V-type proton ATPase subunit S1 (ATP6AP1) in Homo sapiens (entries 1 to 269 of 807)

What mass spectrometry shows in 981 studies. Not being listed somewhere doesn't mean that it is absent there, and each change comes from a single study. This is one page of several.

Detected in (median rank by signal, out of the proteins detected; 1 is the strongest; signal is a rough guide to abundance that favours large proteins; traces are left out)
  temporal cortex [rank 190 of 4800 (2 studies, 140 to 230)]
  perirhinal cortex [rank 300 of 4900 (1 study)]
  limbal epithelial stem cells [rank 300 of 4100 (1 study)]
  CA1 region of hippocampus [rank 360 of 5300 (1 study)]
  dentate gyrus [rank 420 of 4900 (1 study)]
  vertebra bone marrow [rank 470 of 5400 (1 study)]
  cerebrospinal fluid [rank 180 of 740 (28 studies, middle half 170 to 240)]
  entorhinal cortex [rank 460 of 4800 (1 study)]
  microglia [rank 660 of 7200 (1 study)]
  sweat [rank 250 of 920 (2 studies, 240 to 260)]
  vitreous humor [rank 210 of 640 (3 studies, 190 to 300)]
  cerebral cortex [rank 700 of 5500 (5 studies, 290 to 1500)]
  prostate cancer organoids [rank 810 of 7100 (1 study)]
  urine [rank 460 of 2000 (5 studies, 310 to 680)]
  aqueous humor [rank 320 of 780 (5 studies, 230 to 360)]
  vertebra [rank 930 of 5700 (1 study)]
  OV231 cells [rank 1000 of 7200 (1 study)]
  brain [rank 890 of 5100 (3 studies, 740 to 990)]
  meninges [rank 700 of 3100 (1 study)]
  pelvis [rank 950 of 5400 (1 study)]
  Flp-In T-REx 293 cells [rank 1200 of 8300 (1 study)]
  cultured adipocytes [rank 1000 of 6000 (1 study)]
  jejunal enteroids [rank 1100 of 6700 (1 study)]
  hepatic stellate cells [rank 1100 of 6400 (1 study)]
  stem cell-derived islets [rank 900 of 4700 (1 study)]
  LNCaP AI cells [rank 1100 of 6700 (1 study)]
  white matter [rank 1100 of 6900 (1 study)]
  amniotic fluid cells [rank 560 of 1800 (3 studies, 340 to 1100)]
  induced hepatocytes [rank 1000 of 5900 (1 study)]
  Purkinje cells [rank 820 of 3400 (1 study)]
  skull [rank 910 of 4200 (2 studies, 880 to 950)]
  tear fluid [rank 690 of 2400 (3 studies, 370 to 1100)]
  temporal lobe [rank 890 of 3800 (1 study)]
  olfactory bulb [rank 800 of 3000 (2 studies, 490 to 1100)]
  3D bone model [rank 840 of 3300 (1 study)]
  pancreatic β-like cell spheroids [rank 710 of 2400 (1 study)]
  macrophages [rank 880 of 3600 (2 studies, 380 to 1400)]
  iPSC-derived microglia [rank 1000 of 4800 (4 studies, 650 to 2500)]
  mammary xenograft tumor (Homo sapiens with Mus musculus) [rank 1400 of 8100 (1 study)]
  cardiac fibroblasts [rank 950 of 3900 (1 study)]
  valve interstitial cells [rank 1300 of 7600 (1 study)]
  monocyte-derived macrophages [rank 950 of 3900 (10 studies, middle half 720 to 1300)]
  brainstem [rank 980 of 4000 (1 study)]
  sputum [rank 730 of 2200 (2 studies, 710 to 750)]
  Merkel cell carcinoma xenograft tumor (Homo sapiens with Mus musculus) [rank 1600 of 11000 (1 study)]
  pelvis bone marrow [rank 1200 of 5500 (1 study)]
  Calu-3 cells [rank 1400 of 7400 (2 studies, 1000 to 1700)]
  parietal cortex [rank 980 of 3700 (1 study)]
  iPSC-derived neurons [rank 1400 of 6900 (5 studies, 850 to 2700)]
  hippocampal graft (Homo sapiens with Mus musculus) [rank 1400 of 7600 (1 study)]
  iPSC-derived cardioids [rank 1100 of 4600 (1 study)]
  glioma stem cells [rank 1400 of 7000 (3 studies, 860 to 4200)]
  hESC-derived organoids [rank 1500 of 7200 (1 study)]
  iPSC-derived cortical neurons [rank 1200 of 4600 (1 study)]
  OMM2.3 cells [rank 1000 of 3300 (1 study)]
  KM12 cells [rank 1400 of 6700 (1 study)]
  pancreatic islets [rank 1200 of 4700 (3 studies, 600 to 2700)]
  bronchoalveolar lavage fluid [rank 1000 of 3300 (2 studies, 650 to 1400)]
  stratum corneum [rank 1000 of 3500 (1 study)]
  osteoblasts [rank 1500 of 7100 (1 study)]
  blood neutrophils [rank 1000 of 3500 (10 studies, middle half 670 to 1300)]
  neutrophils [rank 1000 of 3200 (3 studies, 820 to 1200)]
  PEO1 cells [rank 1400 of 6300 (1 study)]
  prefrontal cortex [rank 1300 of 5000 (2 studies, 260 to 2300)]
  TT cells [rank 1600 of 8100 (1 study)]
  IMR-90 cells [rank 1600 of 7500 (1 study)]
  BE(2)-C cells [rank 1600 of 7400 (1 study)]
  occipital cortex [rank 1100 of 3800 (1 study)]
  DLD-1 cells [rank 1700 of 8900 (3 studies, 1700 to 3000)]
  colon goblet cells [rank 1500 of 6800 (1 study)]
  skull bone marrow [rank 1200 of 4300 (1 study)]
  OVCAR-3 cells [rank 1700 of 8700 (2 studies, 1500 to 2000)]
  differentiated neurons [rank 1100 of 3200 (1 study)]
  MNT-1 cells [rank 1400 of 5800 (2 studies, 1300 to 1500)]
  iPSC-derived macrophages [rank 1300 of 4500 (4 studies, 490 to 2400)]
  coronary artery smooth muscle cells [rank 1200 of 3800 (1 study)]
  prostate cancer cells [rank 1300 of 4500 (4 studies, 30 to 2900)]
  NCI-H660 cells [rank 1900 of 9500 (1 study)]
  blood outgrowth endothelial cells [rank 1800 of 8300 (1 study)]
  THP-1 macrophages [rank 1400 of 4800 (8 studies, middle half 1100 to 1800)]
  dermal fibroblasts [rank 1500 of 5700 (7 studies, 710 to 3000)]
  astrocytes (Homo sapiens with Human immunodeficiency virus 1 with Severe acute respiratory syndrome coronavirus 2) [rank 1500 of 5600 (1 study)]
  KYSE-270 cells [rank 1800 of 8300 (1 study)]
  cerebellar cortex [rank 770 of 1500 (1 study)]
  T24 cells [rank 1600 of 6400 (2 studies, 1300 to 1900)]
  monocytes [rank 1000 of 2600 (2 studies, 940 to 1100)]
  SK-MEL-2 cells [rank 1700 of 6600 (1 study)]
  skin [rank 1400 of 4700 (5 studies, 470 to 2900)]
  CHP-212 cells [rank 910 of 1900 (1 study)]
  LNCaP cells [rank 1600 of 6000 (7 studies, 1200 to 2400)]
  craniopharyngioma [rank 1200 of 3600 (1 study)]
  patient-derived tumoroids [rank 1700 of 6600 (1 study)]
  intestinal organoid monolayers (Homo sapiens with microbial community) [rank 1700 of 6300 (1 study)]
  astrocytes (Homo sapiens with Severe acute respiratory syndrome coronavirus 2) [rank 1600 of 5600 (1 study)]
  PC-3 cells [rank 1700 of 6400 (9 studies, middle half 1500 to 2100)]
  HT-29 cells [rank 2000 of 9100 (3 studies, 1800 to 4100)]
  HFF-1 cells (Homo sapiens with Human betaherpesvirus 5) [rank 1500 of 5100 (1 study)]
  SaOS-2 cells [rank 1800 of 7000 (1 study)]
  motor cortex [rank 1200 of 3000 (1 study)]
  thyroid [rank 1000 of 2200 (1 study)]
  cardiac endothelial cells [rank 2000 of 8400 (1 study)]
  N/TERT-1 keratinocytes [rank 1800 of 6900 (1 study)]
  THP-1 macrophages (Homo sapiens with Vaccinia virus) [rank 1800 of 7200 (1 study)]
  proximal tubular epithelial cells [rank 1700 of 6400 (1 study)]
  metastatic pancreatic ductal adenocarcinoma tumor [rank 1800 of 7000 (1 study)]
  pancreas [rank 1700 of 6200 (3 studies, 1700 to 2400)]
  cerebellum [rank 1300 of 3700 (5 studies, 250 to 2000)]
  HAP1 cells [rank 1900 of 7100 (10 studies, middle half 1600 to 2300)]
  LGG275 astrocytoma cells [rank 1600 of 5300 (1 study)]
  thoracic aorta [rank 1800 of 6800 (1 study)]
  HEK293A cells [rank 1500 of 4400 (1 study)]
  iPSC-derived astrocytes [rank 1900 of 6800 (4 studies, 950 to 3700)]
  Calu-3 cells (Homo sapiens with Severe acute respiratory syndrome coronavirus 2) [rank 1900 of 7400 (4 studies, 1600 to 2700)]
  premotor cortex [rank 1400 of 3700 (1 study)]
  kidney endothelial cells [rank 2100 of 8500 (1 study)]
  JHOC-5 cells [rank 1900 of 6900 (2 studies, 1400 to 2300)]
  cortical organoids [rank 1600 of 4900 (4 studies, 1300 to 2600)]
  brain endothelial cells [rank 2100 of 8500 (1 study)]
  T-REx-293 cells [rank 1900 of 7100 (2 studies, 1800 to 2100)]
  trophectoderm-like cells [rank 2100 of 8600 (1 study)]
  induced neurons [rank 1900 of 7000 (4 studies, 1200 to 4100)]
  NCI-H929 cells [rank 2100 of 8500 (1 study)]
  EA.hy926 cells [rank 2100 of 7900 (2 studies, 1200 to 3000)]
  exocrine pancreas [rank 1900 of 6700 (1 study)]
  lung endothelial cells [rank 2200 of 8500 (1 study)]
  liver endothelial cells [rank 2200 of 8400 (1 study)]
  endothelial colony forming cells [rank 2100 of 8300 (1 study)]
  adrenal gland [rank 1900 of 6300 (3 studies, 1600 to 3200)]
  COR-L24 cells [rank 2200 of 8500 (1 study)]
  germinal vesicle oocytes [rank 1800 of 6000 (1 study)]
  jejunal enterocytes [rank 1900 of 6200 (1 study)]
  transplanted colon organoids [rank 1600 of 4700 (1 study)]
  cervical squamous cell carcinoma cells [rank 1900 of 6300 (1 study)]
  carotid atherosclerotic plaque [rank 1600 of 4400 (1 study)]
  K562 cells [rank 2000 of 6900 (15 studies, middle half 1700 to 3200)]
  Ramos cells [rank 2000 of 6600 (3 studies, 1900 to 3600)]
  H4 cells [rank 1700 of 5100 (1 study)]
  KM12C cells [rank 2000 of 6800 (1 study)]
  midbrain organoids [rank 1900 of 6300 (1 study)]
  low-density neutrophils [rank 1400 of 3200 (1 study)]
  frontal cortex [rank 1500 of 3700 (5 studies, 700 to 2000)]
  sensorimotor cortex [rank 1400 of 3200 (1 study)]
  neuroepithelial stem cells [rank 1400 of 3200 (1 study)]
  monocytes (Homo sapiens with Zika virus) [rank 1300 of 2800 (1 study)]
  LS174T cells [rank 1900 of 6000 (1 study)]
  SU.86.86 cells [rank 2200 of 7900 (1 study)]
  MOLM-13 cells [rank 2000 of 6600 (2 studies)]
  aortic endothelial cells [rank 2000 of 6100 (2 studies, 1900 to 2100)]
  U2OS cells [rank 2100 of 6500 (14 studies, middle half 1900 to 2300)]
  SF188 cells [rank 1300 of 2800 (1 study)]
  placenta barrier model [rank 2100 of 7000 (1 study)]
  giant cell tumor of bone cells [rank 2100 of 7000 (1 study)]
  iPSC-derived dopaminergic neurons [rank 2400 of 8800 (1 study)]
  kidney organoids [rank 1700 of 4200 (1 study)]
  middle temporal gyrus [rank 1500 of 3200 (1 study)]
  neurons [rank 1900 of 5800 (1 study)]
  glioblastoma primary cells [rank 1400 of 3200 (1 study)]
  osteosarcoma cells [rank 2200 of 7100 (1 study)]
  HMy2.C1R cells [rank 2300 of 7700 (1 study)]
  HUVEC [rank 2100 of 6500 (5 studies, 860 to 2700)]
  HT-1080 cells [rank 2400 of 8200 (3 studies, 2000 to 3400)]
  Huh7 cells (Homo sapiens with SARS coronavirus) [rank 2100 of 6500 (1 study)]
  pluripotent stem cells [rank 2000 of 5600 (1 study)]
  MDA-MB-415 cells [rank 1700 of 4000 (1 study)]
  epidermis [rank 1200 of 2100 (2 studies, 1100 to 1300)]
  A549 cells (Homo sapiens with Simian adenovirus Y25 with Severe acute respiratory syndrome coronavirus 2) [rank 2100 of 6400 (1 study)]
  liver metastasis [rank 2200 of 7000 (1 study)]
  umbilical vein endothelial cells [rank 2000 of 5900 (3 studies, 560 to 2400)]
  sperm [rank 1900 of 5000 (5 studies, 1400 to 3000)]
  SK-MEL-28 cells [rank 2200 of 7000 (2 studies, 1200 to 3200)]
  astrocytes [rank 1800 of 4800 (2 studies, 1500 to 2200)]
  HCT-15 cells [rank 2000 of 5900 (2 studies, 1500 to 2600)]
  TIG-3 cells [rank 2200 of 6700 (1 study)]
  NCH82 cells [rank 1400 of 2600 (1 study)]
  A431 cells [rank 2400 of 8000 (2 studies, 2200 to 2600)]
  H441 cells [rank 2300 of 7600 (3 studies, 1500 to 3600)]
  MCF7 and T47D cells [rank 2300 of 7400 (1 study)]
  NUGC-4 cells [rank 1300 of 2300 (1 study)]
  semen [rank 1100 of 1800 (1 study)]
  D283 Med cells [rank 2700 of 9600 (1 study)]
  double-positive cells [rank 2100 of 5800 (1 study)]
  22Rv1 cells [rank 2000 of 5200 (7 studies, 1600 to 2300)]
  lentoid bodies [rank 2600 of 8700 (1 study)]
  lung adenocarcinoma cells [rank 2300 of 7100 (2 studies)]
  lung [rank 2300 of 7300 (4 studies, 2100 to 4800)]
  rectal cancer [rank 1700 of 4000 (1 study)]
  medulloblastoma tumor [rank 2500 of 8300 (1 study)]
  fibroblasts [rank 2300 of 6800 (5 studies, 1600 to 3400)]
  HEK293 cells [rank 2200 of 6500 (40 studies, middle half 2000 to 2900)]
  EBC-1 cells [rank 2300 of 7100 (1 study)]
  paraganglioma [rank 1600 of 3500 (1 study)]
  MDA-MB-231-LM2 cells [rank 2100 of 5600 (1 study)]
  Mast97 cells [rank 2600 of 8700 (1 study)]
  cerebral organoids [rank 2200 of 6500 (6 studies, 1700 to 3800)]
  cancer cell lines [rank 2300 of 6600 (1 study)]
  OV81.2 cells [rank 2400 of 7200 (1 study)]
  CuFi-5 cells [rank 1700 of 3700 (1 study)]
  H460 cells [rank 1900 of 4800 (2 studies, 1700 to 2200)]
  bladder cancer cell lines [rank 2000 of 4900 (1 study)]
  melanoma [rank 2400 of 7300 (3 studies, 1700 to 2700)]
  HFF-1 cells [rank 2100 of 5400 (3 studies, 1700 to 2600)]
  bone marrow mesenchymal stem cells [rank 2100 of 5500 (2 studies, 2000 to 2200)]
  occipital artery [rank 1800 of 4200 (1 study)]
  Ishikawa cells [rank 2100 of 5400 (2 studies, 2000 to 2100)]
  induced pluripotent stem cells [rank 2500 of 7700 (15 studies, middle half 1800 to 2900)]
  OECM-1 cells [rank 2300 of 6700 (1 study)]
  HEK293T cells [rank 2200 of 6000 (30 studies, middle half 1900 to 2700)]
  neural stem cells [rank 2600 of 8400 (2 studies, 2500 to 2700)]
  urothelial tumoroids [rank 1800 of 3800 (1 study)]
  WI-38 cells [rank 1400 of 2500 (1 study)]
  amygdala [rank 1200 of 1700 (1 study)]
  colon organoids [rank 2100 of 5400 (2 studies, 1900 to 2300)]
  cultured cancer cells [rank 2600 of 8300 (1 study)]
  iPSC-derived midbrain dopaminergic neurons [rank 2400 of 6800 (2 studies, 1700 to 3000)]
  MFM223 and MDA-MB-231 cells [rank 2400 of 6900 (1 study)]
  A673 cells [rank 2200 of 5900 (2 studies, 1500 to 2900)]
  BLM cells [rank 2500 of 7700 (1 study)]
  MDA-MB-468 cells [rank 2400 of 6700 (3 studies, 1300 to 2400)]
  tumor pericytes [rank 2200 of 5600 (1 study)]
  jejunal mucosa [rank 2300 of 6400 (1 study)]
  iPSC-derived endothelial cells [rank 2400 of 6700 (1 study)]
  pheochromocytoma cells [rank 1800 of 3600 (1 study)]
  SK-MEL-147 cells [rank 2600 of 8000 (1 study)]
  CHLA-266 cells [rank 1500 of 2700 (1 study)]
  gastric cancer cell lines [rank 2500 of 7500 (1 study)]
  MAST109 cells [rank 2700 of 8700 (1 study)]
  Tig120 fibroblasts [rank 1700 of 3500 (1 study)]
  T47D cells [rank 1800 of 3800 (7 studies, 1400 to 2900)]
  CaOV3 cells [rank 2100 of 5000 (1 study)]
  NCI-H2030 cells [rank 2300 of 6200 (1 study)]
  cancer-associated fibroblasts [rank 2400 of 6700 (2 studies, 2200 to 2600)]
  glioblastoma stem cells [rank 1600 of 2900 (2 studies, 1300 to 1900)]
  iPSC-derived retinal pigment epithelium [rank 2500 of 7600 (1 study)]
  temporal artery [rank 1900 of 4200 (1 study)]
  SW1990 cells [rank 2500 of 7000 (1 study)]
  blood [rank 1700 of 3400 (1 study)]
  MCF10A cells [rank 2500 of 7200 (5 studies, 1900 to 3400)]
  Panc-1 cells [rank 2400 of 6600 (5 studies, 1400 to 3100)]
  MKN45 cells [rank 1500 of 2400 (1 study)]
  kidney cortex [rank 2000 of 4600 (2 studies, 1700 to 2300)]
  retinal pigment epithelium [rank 2500 of 7100 (1 study)]
  BT-20 cells [rank 2300 of 6000 (2 studies, 2200 to 2400)]
  KM12SM cells [rank 2400 of 6700 (1 study)]
  monocyte-derived mature dendritic cells [rank 1900 of 3900 (1 study)]
  iPSC-derived midbrain progenitor cells [rank 2400 of 6700 (1 study)]
  MCF-7 cells [rank 2400 of 6400 (21 studies, middle half 2000 to 2800)]
  OE33 cells [rank 2000 of 4600 (2 studies)]
  HEK293 Flp-In cells [rank 2800 of 8400 (1 study)]
  HFE145 cells [rank 1500 of 2400 (1 study)]
  SCC-25 cells [rank 1700 of 3300 (1 study)]
  SW480 cells [rank 2600 of 7400 (6 studies, 1400 to 4000)]
  breast tumor [rank 2100 of 4600 (5 studies, 1300 to 3100)]
  PNT1A cells [rank 2200 of 5300 (1 study)]
  LPS141 cells [rank 2500 of 6600 (1 study)]
  Caco-2 cells (Homo sapiens with Severe acute respiratory syndrome coronavirus 2) [rank 2400 of 6300 (2 studies, 2000 to 2800)]
  CD8+ CAR-T cells [rank 2400 of 6400 (1 study)]
  NCI-H1975 cells [rank 2700 of 7900 (1 study)]
  AC16 cells [rank 2500 of 6500 (2 studies)]
  THP-1 cells [rank 2200 of 5100 (15 studies, middle half 1700 to 2600)]
  SH-SY5Y cells [rank 2800 of 8400 (9 studies, middle half 2200 to 3600)]
  BJ fibroblasts [rank 1500 of 2500 (1 study)]
  lung microvascular endothelial cells [rank 2100 of 4600 (1 study)]
  liver sinusoidal endothelial cells [rank 2600 of 6800 (1 study)]
  kidney tubular epithelial cells [rank 3000 of 9200 (1 study)]
  bile duct [rank 2100 of 4600 (1 study)]
  U-87 MG cells [rank 1700 of 3000 (3 studies, 1600 to 1900)]
  mature monocyte-derived dendritic cells (Homo sapiens with human herpesvirus 1) [rank 1900 of 3800 (1 study)]
  Ewing sarcoma cells [rank 2700 of 7300 (1 study)]
  HSC-6 cells [rank 1800 of 3200 (1 study)]